TIGD2 Tigger transposable element-derived protein 2, Homo sapiens

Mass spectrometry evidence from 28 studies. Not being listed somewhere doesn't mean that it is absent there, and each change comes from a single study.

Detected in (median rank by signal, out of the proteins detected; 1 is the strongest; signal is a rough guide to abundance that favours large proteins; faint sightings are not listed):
- D283 Med cells	no. 3300 of 9600 (1 study)
- blastocyst	no. 2900 of 5800 (1 study)
- cancer cell lines	no. 3600 of 7300 (1 study)
- iPSC-derived midbrain progenitor cells	no. 4100 of 6700 (1 study)
- CD4+ T cells	no. 4400 of 7700 (1 study)
- skin tumor	no. 4300 of 6500 (1 study)
- KM12 cells	no. 4600 of 6700 (1 study)
- NCI-H929 cells	no. 5300 of 8500 (1 study)
- NCI-H660 cells	no. 5600 of 9500 (1 study)
- MD55A3 cells	no. 5300 of 7700 (1 study)
- HepG2 cells	no. 5600 of 8200 (1 study)
- Huh7 cells	no. 6600 of 11000 (1 study)
- HEK293 cells	no. 6700 of 11000 (1 study)
- LS180 cells	no. 6700 of 11000 (1 study)
- MDA-MB-468 cells	no. 6700 of 11000 (1 study)
- HCT116 cells	no. 7500 of 11000 (1 study)

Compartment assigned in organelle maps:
- nucleus	NCI-H1975 cells, HEK293 cells
- nucleus, including speckles	HCC827 cells
- nucleus, including nucleolus	U251 cells

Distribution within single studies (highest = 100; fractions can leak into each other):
- SK-BR-3 cells 100, HCC1569 cells 71, HCC70 cells 69, LCC2 cells 68, down to BT-549 cells 37
- SUM149PT cells 100, BT-20 cells 86, CAL-51 cells 75, T47D cells 70, down to MDA-MB-157 cells 39
- COG-LL-394h cells 100, RPMI-8402 cells 81, COG-LL-355h cells 75, SEM cells 75, down to NALM-6 cells 15
- fractions of neural stem cells: nucleus 100, whole 23, cytosol 2

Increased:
- Torin plus CK2 inhibitor vs Torin alone, in cultured human cells (FamC set): 1.4x (n=4)
- Torin plus ATR inhibitor vs Torin alone, in cultured human cells (FamC set): 1.6x (n=4)
- 5 µM FRB44 vs untreated, in patient-derived GNS166 glioma stem cells cultured as adherent neural stem cell cultures: 1.9x (n=4)
- 5 µM FRB56 vs untreated, in patient-derived GNS166 glioma stem cells cultured as adherent neural stem cell cultures: 2.3x (n=4)
- day 1 vs day 0 of neuronal differentiation, in H9 human embryonic stem cells differentiating into induced neurons by NGN2 induction: 2.9x (n=2)
- day 2 vs day 0 of neuronal differentiation, in H9 human embryonic stem cells differentiating into induced neurons by NGN2 induction: 2.6x (n=2)
- day 4 vs day 0 of neuronal differentiation, in H9 human embryonic stem cells differentiating into induced neurons by NGN2 induction: 1.8x (n=2)
- day 6 vs day 0 of neuronal differentiation, in H9 human embryonic stem cells differentiating into induced neurons by NGN2 induction: 1.5x (n=2); this study has 3 more such comparisons
- day 7 of neuronal induction vs undifferentiated iPSCs, in human iPSC-derived cells carrying doxycycline-inducible NGN2, cultured feeder-free: 4.1x (n=3)
- day 14 of neuronal induction vs undifferentiated iPSCs, in human iPSC-derived cells carrying doxycycline-inducible NGN2, cultured feeder-free: 3.9x (n=3)
- day 3 of neuronal differentiation vs undifferentiated iPSCs, in human KOLF2.1J iPSCs differentiated into neurons in culture: 3x (n=5)
- day 7 of neuronal differentiation vs undifferentiated iPSCs, in human KOLF2.1J iPSCs differentiated into neurons in culture: 3.3x (n=5)
- day 10 of neuronal differentiation vs undifferentiated iPSCs, in human KOLF2.1J iPSCs differentiated into neurons in culture: 1.8x (n=5)
- large cell neuroendocrine carcinoma vs adenocarcinoma, in early-stage non-small cell lung cancer tumours: 1.4x (n=10)
- doxycycline-induced CDS2 knockout vs DMSO vehicle, in human OMM2.5 uveal melanoma cells expressing Cas9 with a doxycycline-inducible CDS2 sgRNA: 1.6x (n=3)

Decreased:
- elesclomol with CuCl2 vs vehicle (DMSO), in human HT-1080 fibrosarcoma cells: 1.3x (n=3)
- acidic pH 6.4 vs pH 7.4, both in hypoxia, in human SW1222 colorectal cancer cells: 1.9x (n=3)

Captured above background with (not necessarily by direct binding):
- EZH2 ProtA-TurboID vs IgG control, after DMSO, in human NCI-H69 small cell lung cancer cells: 2.5x (n=3)

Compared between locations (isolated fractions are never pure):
- nucleus vs whole cell input, in human neural stem cells: 4x higher (n=4)
- nucleus vs cytosol, in human neural stem cells: 40x higher (n=4)